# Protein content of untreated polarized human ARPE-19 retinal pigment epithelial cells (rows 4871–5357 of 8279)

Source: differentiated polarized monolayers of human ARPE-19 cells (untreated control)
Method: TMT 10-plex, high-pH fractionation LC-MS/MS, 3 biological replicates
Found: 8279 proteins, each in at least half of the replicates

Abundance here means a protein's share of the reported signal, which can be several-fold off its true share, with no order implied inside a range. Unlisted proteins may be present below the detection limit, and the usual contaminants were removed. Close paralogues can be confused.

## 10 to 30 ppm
Gene name	Protein
AAR2	Protein AAR2 homolog
AARSD1	Alanyl-tRNA editing protein Aarsd1
ABHD4	(Lyso)-N-acylphosphatidylethanolamine lipase
ABHD6	Monoacylglycerol lipase ABHD6
ABL2	Tyrosine-protein kinase ABL2
ACOT13	Acyl-coenzyme A thioesterase 13
ACTR5	Actin-related protein 5
ACTR8	Actin-related protein 8
ADAM12	Disintegrin and metalloproteinase domain-containing protein 12
ADAMTSL4	ADAMTS-like protein 4
ADSS1	Adenylosuccinate synthetase isozyme 1
AFTPH	Aftiphilin
AGGF1	Angiogenic factor with G patch and FHA domains 1
AGPAT4	1-acyl-sn-glycerol-3-phosphate acyltransferase delta
AGTRAP	Type-1 angiotensin II receptor-associated protein
AIG1	Androgen-induced gene 1 protein
AJUBA	LIM domain-containing protein ajuba
ANGPTL2	Angiopoietin-related protein 2
ANK3	Ankyrin-3
AP1S1	AP-1 complex subunit sigma-1A
AP4B1	AP-4 complex subunit beta-1
ARAP2	Arf-GAP with Rho-GAP domain, ANK repeat and PH domain-containing protein 2
ARHGEF18	Rho guanine nucleotide exchange factor 18
ARHGEF6	Rho guanine nucleotide exchange factor 6
ARK2N	Protein ARK2N
ARL4C	ADP-ribosylation factor-like protein 4C
ARMC6	Armadillo repeat-containing protein 6
ARRB1	Beta-arrestin-1
ASPM	Abnormal spindle-like microcephaly-associated protein
ATF7	Cyclic AMP-dependent transcription factor ATF-7
ATG12	Ubiquitin-like protein ATG12
ATG4B	Cysteine protease ATG4B
ATP13A2	Polyamine-transporting ATPase 13A2
ATXN3	Ataxin-3
AVEN	Cell death regulator Aven
B4GALT4	Beta-1,4-galactosyltransferase 4
B4GALT7	Beta-1,4-galactosyltransferase 7
BACH1	Transcription regulator protein BACH1
BANP	Protein BANP
BCL7A	B-cell CLL/lymphoma 7 protein family member A
BCL7C	B-cell CLL/lymphoma 7 protein family member C
BCOR	BCL-6 corepressor
BCS1L	Mitochondrial chaperone BCS1
BIRC2	Baculoviral IAP repeat-containing protein 2
BLOC1S5	Biogenesis of lysosome-related organelles complex 1 subunit 5
BOLA2	BolA-like protein 2
BORCS6	BLOC-1-related complex subunit 6
BRI3BP	BRI3-binding protein
BRMS1L	Breast cancer metastasis-suppressor 1-like protein
BTN3A3	Butyrophilin subfamily 3 member A3
BUD23	18S rRNA (guanine-N(7))-methyltransferase
C14orf2	6.8 kDa mitochondrial proteolipid
C18orf21	UPF0711 protein C18orf21
C1D	Nuclear nucleic acid-binding protein C1D
C1GALT1C1	C1GALT1-specific chaperone 1
C1orf174	UPF0688 protein C1orf174
C1QL1	C1q-related factor
C9orf78	Splicing factor C9orf78
CABIN1	Calcineurin-binding protein cabin-1
CACHD1	VWFA and cache domain-containing protein 1
CAMK1D	Calcium/calmodulin-dependent protein kinase type 1D
CAMSAP3	Calmodulin-regulated spectrin-associated protein 3
CARD19	Caspase recruitment domain-containing protein 19
CBR3	Carbonyl reductase [NADPH] 3
CBX4	E3 SUMO-protein ligase CBX4
CBX6	Chromobox protein homolog 6
CCDC120	Coiled-coil domain-containing protein 120
CCDC59	Thyroid transcription factor 1-associated protein 26
CCDC92	Coiled-coil domain-containing protein 92
CCM2	Cerebral cavernous malformations 2 protein
CCNL1	Cyclin-L1
CDC42EP4	Cdc42 effector protein 4
CDIPT	CDP-diacylglycerol--inositol 3-phosphatidyltransferase
CDK16	Cyclin-dependent kinase 16
CELSR1	Cadherin EGF LAG seven-pass G-type receptor 1
CEP57	Centrosomal protein of 57 kDa
CFAP36	Cilia- and flagella-associated protein 36
CGGBP1	CGG triplet repeat-binding protein 1
CHCHD4	Mitochondrial intermembrane space import and assembly protein 40
CHEK2	Serine/threonine-protein kinase Chk2
CHST14	Carbohydrate sulfotransferase 14
CIZ1	Cip1-interacting zinc finger protein
CKS1B	Cyclin-dependent kinases regulatory subunit 1
CLDND1	Claudin domain-containing protein 1
CLIC6	Chloride intracellular channel protein 6
CLIP4	CAP-Gly domain-containing linker protein 4
CLMP	CXADR-like membrane protein
CLN3	Battenin
CLNS1A	Methylosome subunit pICln
CMSS1	Protein CMSS1
CNOT8	CCR4-NOT transcription complex subunit 8
COA6	Cytochrome c oxidase assembly factor 6 homolog
COMMD8	COMM domain-containing protein 8
COPS7B	COP9 signalosome complex subunit 7b
COQ5	2-methoxy-6-polyprenyl-1,4-benzoquinol methylase, mitochondrial
COX7C	Cytochrome c oxidase subunit 7C, mitochondrial
CRYL1	Lambda-crystallin homolog
CUTC	Copper homeostasis protein cutC homolog
CYLD	Ubiquitin carboxyl-terminal hydrolase CYLD
D2HGDH	D-2-hydroxyglutarate dehydrogenase, mitochondrial
DAGLB	Diacylglycerol lipase-beta
DAXX	Death domain-associated protein 6
DCUN1D3	DCN1-like protein 3
DCXR	L-xylulose reductase
DDA1	DET1- and DDB1-associated protein 1
DDX28	Probable ATP-dependent RNA helicase DDX28
DDX55	ATP-dependent RNA helicase DDX55
DERL2	Derlin-2
DES	Desmin
DGCR8	Microprocessor complex subunit DGCR8
DGUOK	Deoxyguanosine kinase, mitochondrial
DHODH	Dihydroorotate dehydrogenase (quinone), mitochondrial
DHRSX	Polyprenol dehydrogenase
DIP2A	Disco-interacting protein 2 homolog A
DKK3	Dickkopf-related protein 3
DLG3	Disks large homolog 3
DMTN	Dematin
DMXL2	DmX-like protein 2
DNAJC17	DnaJ homolog subfamily C member 17
DNAJC21	DnaJ homolog subfamily C member 21
DOCK8	Dedicator of cytokinesis protein 8
DOK1	Docking protein 1
DPH5	Diphthine methyl ester synthase
DPP8	Dipeptidyl peptidase 8
DUS3L	tRNA-dihydrouridine(47) synthase [NAD(P)(+)]-like
DUSP12	Dual specificity protein phosphatase 12
DVL2	Segment polarity protein dishevelled homolog DVL-2
DYNLT1	Dynein light chain Tctex-type 1
E9PI62	Mitochondrial GTPase 1
EBP	3-beta-hydroxysteroid-Delta(8),Delta(7)-isomerase
EDEM2	ER degradation-enhancing alpha-mannosidase-like protein 2
EFEMP2	EGF-containing fibulin-like extracellular matrix protein 2
ENGASE	Cytosolic endo-beta-N-acetylglucosaminidase
ERI1	3'-5' exoribonuclease 1
ESS2	Splicing factor ESS-2 homolog
EVI5L	EVI5-like protein
EVL	Ena/VASP-like protein
EXOSC5	Exosome complex component RRP46
EXT1	Exostosin-1
FAM111A	Serine protease FAM111A
FAM118B	Protein FAM118B
FAM234A	Protein FAM234A
FAM83G	Protein FAM83G
FANCI	Fanconi anemia group I protein
FBLN2	Fibulin-2
FBXO11	F-box only protein 11
FBXO30	F-box only protein 30
FCF1	rRNA-processing protein FCF1 homolog
FCSK	L-fucose kinase
FLYWCH2	FLYWCH family member 2
FMN2	Formin-2
FRA10AC1	Protein FRA10AC1
FRMD5	FERM domain-containing protein 5
FRS2	Fibroblast growth factor receptor substrate 2
FSAF1	40S small subunit processome assembly factor 1
GAB1	GRB2-associated-binding protein 1
GABARAP	Gamma-aminobutyric acid receptor-associated protein
GABARAPL1	Gamma-aminobutyric acid receptor-associated protein-like 1
GAMT	Guanidinoacetate N-methyltransferase
GATD1	Glutamine amidotransferase-like class 1 domain-containing protein 1
GCFC2	Intron Large complex component GCFC2
GEM	GTP-binding protein GEM
GEMIN8	Gem-associated protein 8
GET1	Guided entry of tail-anchored proteins factor 1
GID8	Glucose-induced degradation protein 8 homolog
GLIPR1	Glioma pathogenesis-related protein 1
GNB5	Guanine nucleotide-binding protein subunit beta-5
GORASP1	Golgi reassembly-stacking protein 1
GPAM	Glycerol-3-phosphate acyltransferase 1, mitochondrial
GPR108	Protein GPR108
GSTM2	Glutathione S-transferase Mu 2
GSTT1	Glutathione S-transferase theta-1
GTPBP10	GTP-binding protein 10
H1-1	Histone H1.1
H3BN98	40S ribosomal protein S15a
HAUS7	HAUS augmin-like complex subunit 7
HIF1AN	Hypoxia-inducible factor 1-alpha inhibitor
HLCS	Biotin--protein ligase
HPS5	BLOC-2 complex member HPS5
HS1BP3	HCLS1-binding protein 3
HS2ST1	Heparan sulfate 2-O-sulfotransferase 1
HSD3B7	3 beta-hydroxysteroid dehydrogenase type 7
HTRA1	Serine protease HTRA1
IBA57	Iron-sulfur cluster assembly factor IBA57, mitochondrial
IBTK	Inhibitor of Bruton tyrosine kinase
IFI35	Interferon-induced 35 kDa protein
IFT122	Intraflagellar transport protein 122 homolog
IFT25	Intraflagellar transport protein 25 homolog
IFT88	Intraflagellar transport protein 88 homolog
INPP1	Inositol polyphosphate 1-phosphatase
INTS10	Integrator complex subunit 10
IP6K1	Inositol hexakisphosphate kinase 1
IRS1	Insulin receptor substrate 1
ITFG1	T-cell immunomodulatory protein
IXL	Intersex-like (Drosophila)
JMY	Junction-mediating and -regulatory protein
KATNAL1	Katanin p60 ATPase-containing subunit A-like 1
KCMF1	E3 ubiquitin-protein ligase KCMF1
KCTD3	BTB/POZ domain-containing protein KCTD3
KCTD4	BTB/POZ domain-containing protein KCTD4
KCTD9	BTB/POZ domain-containing protein KCTD9
KHDC4	KH homology domain-containing protein 4
KIF14	Kinesin-like protein KIF14
KIF21A	Kinesin-like protein KIF21A
KIFAP3	Kinesin-associated protein 3
KLHL22	Kelch-like protein 22
KMT2D	Histone-lysine N-methyltransferase 2D
KRIT1	Krev interaction trapped protein 1
LDB1	LIM domain-binding protein 1
LIMK2	LIM domain kinase 2
LIX1L	LIX1-like protein
LLGL2	LLGL scribble cell polarity complex component 2
LMBRD1	Lysosomal cobalamin transport escort protein LMBD1
LMBRD2	G-protein coupled receptor-associated protein LMBRD2
LRP8	Low-density lipoprotein receptor-related protein 8
LSM3	U6 snRNA-associated Sm-like protein LSm3
LSM7	U6 snRNA-associated Sm-like protein LSm7
LTBP1	Latent-transforming growth factor beta-binding protein 1
LTBP4	Latent-transforming growth factor beta-binding protein 4
LXN	Latexin
LYRM4	LYR motif-containing protein 4
LZTR1	Leucine-zipper-like transcriptional regulator 1
MAFG	Transcription factor MafG
MALSU1	Mitochondrial assembly of ribosomal large subunit protein 1
MAP3K2	Mitogen-activated protein kinase kinase kinase 2
MAP9	Microtubule-associated protein 9
MAPKAPK3	MAP kinase-activated protein kinase 3
MAU2	MAU2 chromatid cohesion factor homolog
MBLAC2	Acyl-coenzyme A thioesterase MBLAC2
MBTPS1	Membrane-bound transcription factor site-1 protease
MEAF6	Chromatin modification-related protein MEAF6
MED10	Mediator of RNA polymerase II transcription subunit 10
MED13	Mediator of RNA polymerase II transcription subunit 13
MED22	Mediator of RNA polymerase II transcription subunit 22
MED4	Mediator of RNA polymerase II transcription subunit 4
MED6	Mediator of RNA polymerase II transcription subunit 6
MEGF8	Multiple epidermal growth factor-like domains protein 8
METTL1	tRNA (guanine-N(7)-)-methyltransferase
METTL9	Protein-L-histidine N-pros-methyltransferase
MGLL	Monoglyceride lipase
Mgu	Uroporphyrinogen-III synthase
MINDY2	Ubiquitin carboxyl-terminal hydrolase MINDY-2
MLF2	Myeloid leukemia factor 2
MLYCD	Malonyl-CoA decarboxylase, mitochondrial
MOB2	MOB kinase activator 2
MORF4L2	Mortality factor 4-like protein 2
MRI1	Methylthioribose-1-phosphate isomerase
MRPL16	Large ribosomal subunit protein uL16m
MRPL4	Large ribosomal subunit protein uL4m
MRPL51	Large ribosomal subunit protein mL51
MRPL53	Large ribosomal subunit protein mL53
MRPS16	Small ribosomal subunit protein bS16m
MRPS17	28S ribosomal protein S17, mitochondrial
MRPS25	Small ribosomal subunit protein mS25
MSRB3	Methionine-R-sulfoxide reductase B3
MT-ATP8	ATP synthase F(0) complex subunit 8
MTARC1	Mitochondrial amidoxime-reducing component 1
MTARC2	Mitochondrial amidoxime reducing component 2
MTIF3	Translation initiation factor IF-3, mitochondrial
MTMR10	Myotubularin-related protein 10
MTX3	Metaxin-3
MVK	Mevalonate kinase
NCOA6	Nuclear receptor coactivator 6
NDRG4	Protein NDRG4
NDUFA3	NADH dehydrogenase [ubiquinone] 1 alpha subcomplex subunit 3
NDUFB7	NADH dehydrogenase [ubiquinone] 1 beta subcomplex subunit 7
NFAT5	Nuclear factor of activated T-cells 5
NFRKB	Nuclear factor related to kappa-B-binding protein
NFX1	Transcriptional repressor NF-X1
NHLRC3	NHL repeat-containing protein 3
NME2P1	Putative nucleoside diphosphate kinase
NOP10	H/ACA ribonucleoprotein complex subunit 3
NR2C2	Nuclear receptor subfamily 2 group C member 2
NSMAF	Protein FAN
NTM	Neurotrimin
NUDT4	Diphosphoinositol polyphosphate phosphohydrolase 2
NUMBL	Numb-like protein
NXN	Nucleoredoxin
ODF2	Outer dense fiber protein 2
OTUD6B	OTU domain containing 6B, isoform CRA_b
OXSM	3-oxoacyl-[acyl-carrier-protein] synthase, mitochondrial
OXTR	Oxytocin receptor
P2RX4	P2X purinoceptor 4
PAIP2	Polyadenylate-binding protein-interacting protein 2
PARVB	Beta-parvin
PAX6	Paired box protein Pax-6
PEX1	Peroxisomal ATPase PEX1
PFKFB4	6-phosphofructo-2-kinase/fructose-2,6-bisphosphatase 4
PGAP4	GPI-N-acetylgalactosamine transferase PGAP4
PHF10	PHD finger protein 10
PHF20L1	PHD finger protein 20-like protein 1
PHF23	PHD finger protein 23
PHLDA3	Pleckstrin homology-like domain family A member 3
PIAS2	E3 SUMO-protein ligase PIAS2
PIK3CD	Phosphatidylinositol 4,5-bisphosphate 3-kinase catalytic subunit delta isoform
PIK3R2	Phosphatidylinositol 3-kinase regulatory subunit beta
PITPNM3	Membrane-associated phosphatidylinositol transfer protein 3
PLEKHA6	Pleckstrin homology domain-containing family A member 6
PLPP3	Phospholipid phosphatase 3
PLSCR1	Phospholipid scramblase 1
PMS1	PMS1 protein homolog 1
PMS2	Mismatch repair endonuclease PMS2
POC1B-GALNT4	Polypeptide N-acetylgalactosaminyltransferase
PODXL2	Podocalyxin-like protein 2
POGK	Pogo transposable element with KRAB domain
POLD3	DNA polymerase delta subunit 3
POLE3	DNA polymerase epsilon subunit 3
POLG	DNA polymerase subunit gamma-1
POLR2D	DNA-directed RNA polymerase II subunit RPB4
POLR2F	DNA-directed RNA polymerases I, II, and III subunit RPABC2
POTEJ	POTE ankyrin domain family member J
PPIL3	Peptidyl-prolyl cis-trans isomerase
PPP1CC	Serine/threonine-protein phosphatase PP1-gamma catalytic subunit
PPP1R13B	Apoptosis-stimulating of p53 protein 1
PRICKLE2	Prickle-like protein 2
PRKAB1	5'-AMP-activated protein kinase subunit beta-1
PRKAB2	5'-AMP-activated protein kinase subunit beta-2
PRKD1	Serine/threonine-protein kinase D1
PRKD2	Serine/threonine-protein kinase D2
PSMB10	Proteasome subunit beta type-10
PSMF1	Proteasome inhibitor PI31 subunit
PTDSS2	Phosphatidylserine synthase 2
PTGR3	Prostaglandin reductase 3
PTPMT1	Phosphatidylglycerophosphatase and protein-tyrosine phosphatase 1
PTPRS	Receptor-type tyrosine-protein phosphatase S
PYCARD	Apoptosis-associated speck-like protein containing a CARD
QTRT2	Queuine tRNA-ribosyltransferase accessory subunit 2
RABAC1	Prenylated Rab acceptor protein 1
RABGAP1L	Rab GTPase-activating protein 1-like
RAD1	Cell cycle checkpoint protein RAD1
RALGPS2	Ras-specific guanine nucleotide-releasing factor RalGPS2
RANBP10	Ran-binding protein 10
RASSF3	Ras association domain-containing protein 3
RBFOX2	RNA binding protein fox-1 homolog 2
RBMS1	RNA-binding motif, single-stranded-interacting protein 1
RBMXL1	RNA binding motif protein, X-linked-like-1
RDH5	Retinol dehydrogenase 5
RELL1	RELT-like protein 1
RFX1	MHC class II regulatory factor RFX1
RHBDF2	Inactive rhomboid protein 2
RHOB	Rho-related GTP-binding protein RhoB
RHPN2	Rhophilin-2
RIC1	Guanine nucleotide exchange factor subunit RIC1
RIOX1	Ribosomal oxygenase 1
RLF	Zinc finger protein Rlf
RMDN2	Regulator of microtubule dynamics protein 2
RNASEH2C	Ribonuclease H2 subunit C
RNF169	E3 ubiquitin-protein ligase RNF169
RNF31	E3 ubiquitin-protein ligase RNF31
RNGTT	mRNA-capping enzyme
ROBO1	Roundabout homolog 1
RPP25L	Ribonuclease P protein subunit p25-like protein
RPS19BP1	Active regulator of SIRT1
RPS6KB1	Ribosomal protein S6 kinase beta-1
RWDD4	RWD domain-containing protein 4
SASH1	SAM and SH3 domain-containing protein 1
SDCCAG8	Serologically defined colon cancer antigen 8
SDF2	Stromal cell-derived factor 2
SDR39U1	Epimerase family protein SDR39U1
SEC11C	Signal peptidase complex catalytic subunit SEC11C
SEC14L1	SEC14-like protein 1
SELENOO	Protein adenylyltransferase SelO, mitochondrial
SENP6	Sentrin-specific protease 6
SEP15	15 kDa selenoprotein
SERINC1	Serine incorporator 1
SESTD1	SEC14 domain and spectrin repeat-containing protein 1
SGCE	Epsilon-sarcoglycan
SGF29	SAGA-associated factor 29
SH3D19	SH3 domain-containing protein 19
SHB	SH2 domain-containing adapter protein B
SIK2	Serine/threonine-protein kinase SIK2
SIKE1	Suppressor of IKBKE 1
SIRT1	NAD-dependent protein deacetylase sirtuin-1
SIRT2	NAD-dependent protein deacetylase sirtuin-2
SIRT5	NAD-dependent protein deacylase sirtuin-5, mitochondrial
SIX3	Homeobox protein SIX3
SLC12A7	Solute carrier family 12 member 7
SLC25A46	Mitochondrial outer membrane protein SLC25A46
SLC41A3	Solute carrier family 41 member 3
SLC9A1	Sodium/hydrogen exchanger 1
SMAP2	Stromal membrane-associated protein 2
SMARCD3	SWI/SNF-related matrix-associated actin-dependent regulator of chromatin subfamily D member 3
SMYD2	N-lysine methyltransferase SMYD2
SNAP47	Synaptosomal-associated protein 47
SNIP1	Smad nuclear-interacting protein 1
SNX19	Sorting nexin-19
SNX29	Sorting nexin-29
SNX8	Sorting nexin-8
SORD	Sorbitol dehydrogenase
SORL1	Sortilin-related receptor
SOWAHC	Ankyrin repeat domain-containing protein SOWAHC
SP3	Transcription factor Sp3
SPEG	Striated muscle preferentially expressed protein kinase
SPNS1	Protein spinster homolog 1
SPOCK1	Testican-1
SPTY2D1	Protein SPT2 homolog
SRF	Serum response factor
SSH2	Protein phosphatase Slingshot homolog 2
STARD3NL	STARD3 N-terminal-like protein
STARD7	StAR-related lipid transfer protein 7, mitochondrial
STK33	Serine/threonine-protein kinase 33
STX10	Syntaxin-10
SURF1	Surfeit locus protein 1
SUZ12	Polycomb protein SUZ12
SYNJ1	Synaptojanin-1
TADA3	Transcriptional adapter 3
TAF1	Transcription initiation factor TFIID subunit 1
TAF6L	TAF6-like RNA polymerase II p300/CBP-associated factor-associated factor 65 kDa subunit 6L
TAF9	Transcription initiation factor TFIID subunit 9
TANGO6	Transport and Golgi organization protein 6 homolog
TANK	TRAF family member-associated NF-kappa-B activator
TAPT1	Transmembrane anterior posterior transformation protein 1 homolog
TARBP2	RISC-loading complex subunit TARBP2
TAX1BP1	Tax1-binding protein 1
TBCEL	Tubulin-specific chaperone cofactor E-like protein
TCP11L2	T-complex protein 11-like protein 2
TDP1	Tyrosyl-DNA phosphodiesterase 1
TFB2M	Dimethyladenosine transferase 2, mitochondrial
THNSL1	Threonine synthase-like 1
TIMM10	Mitochondrial import inner membrane translocase subunit Tim10
TIMM8B	Mitochondrial import inner membrane translocase subunit Tim8 B
TIMP1	Metalloproteinase inhibitor 1
TLE4	Transducin-like enhancer protein 4
TLK1	Serine/threonine-protein kinase tousled-like 1
TM7SF2	Delta(14)-sterol reductase TM7SF2
TMA16	Translation machinery-associated protein 16
TMA7	Translation machinery-associated protein 7
TMBIM1	Protein lifeguard 3
TMCC3	Transmembrane and coiled-coil domain protein 3
TMEM115	Transmembrane protein 115
TMEM132A	Transmembrane protein 132A
TMEM181	Transmembrane protein 181
TMEM19	Transmembrane protein 19
TMEM237	Transmembrane protein 237
TMEM59	Transmembrane protein 59
TMTC4	Protein O-mannosyl-transferase TMTC4
TNFRSF12A	Tumor necrosis factor receptor superfamily member 12A
TOE1	Target of EGR1 protein 1
TP53I11	Tumor protein p53-inducible protein 11
TPST2	Protein-tyrosine sulfotransferase 2
TRAF3IP1	TRAF3-interacting protein 1
TRIAP1	TP53-regulated inhibitor of apoptosis 1
TRIM59-IFT80	Tripartite motif-containing protein 59
TRPM4	Transient receptor potential cation channel subfamily M member 4
TRPM7	Transient receptor potential cation channel subfamily M member 7
TSEN34	tRNA-splicing endonuclease subunit Sen34
TSPAN14	Tetraspanin-14
TSPAN9	Tetraspanin
TTC21B	Tetratricopeptide repeat protein 21B
TTYH3	Protein tweety homolog 3
TUT4	Terminal uridylyltransferase 4
TXNDC11	Thioredoxin domain-containing protein 11
UBAP1	Ubiquitin-associated protein 1
UBE2V2	Ubiquitin-conjugating enzyme E2 variant 2
UFM1	Ubiquitin-fold modifier 1
ULBP2	UL16-binding protein 2
UQCC2	Ubiquinol-cytochrome c reductase complex assembly factor 2
USF2	Upstream stimulatory factor 2
USP36	Ubiquitin carboxyl-terminal hydrolase 36
USP46	Ubiquitin carboxyl-terminal hydrolase 46
USP6NL	USP6 N-terminal-like protein
VKORC1L1	Vitamin K epoxide reductase complex subunit 1-like protein 1
VPS37B	Vacuolar protein sorting-associated protein 37B
WARS2	Tryptophan--tRNA ligase, mitochondrial
WDR20	WD repeat-containing protein 20
WDR55	WD repeat-containing protein 55
WDR81	WD repeat-containing protein 81
WDTC1	WD and tetratricopeptide repeats protein 1
WWP2	NEDD4-like E3 ubiquitin-protein ligase WWP2
WWTR1	WW domain-containing transcription regulator protein 1
XYLT2	Xylosyltransferase 2
YIF1A	Protein YIF1A
YIPF3	Protein YIPF3
YIPF6	Protein YIPF6
ZBTB11	Zinc finger and BTB domain-containing protein 11
ZCCHC24	Zinc finger CCHC domain-containing protein 24
ZEB1	Zinc finger E-box-binding homeobox 1
ZFHX3	Zinc finger homeobox protein 3
ZFX	Zinc finger X-chromosomal protein
ZFYVE9	Zinc finger FYVE domain-containing protein 9
ZKSCAN1	Zinc finger protein with KRAB and SCAN domains 1
ZNF280D	Zinc finger protein 280D
ZNF281	Zinc finger protein 281
ZNF292	Zinc finger protein 292
ZNF428	Zinc finger protein 428
ZNF644	Zinc finger protein 644
ZWILCH	Protein zwilch homolog